## WASHC3, WASH complex subunit 3, Sus scrofa [A0A4X1T4I2]

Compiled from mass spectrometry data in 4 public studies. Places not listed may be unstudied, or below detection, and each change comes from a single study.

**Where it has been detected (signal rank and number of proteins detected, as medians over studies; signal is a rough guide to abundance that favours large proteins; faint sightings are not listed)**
• pancreatic ductal organoids — no. 3600 of 8300 (1 study)
• liver — no. 3200 of 5600 (1 study)
• pancreas — no. 3600 of 6500 (2 studies, 3400 to 3800)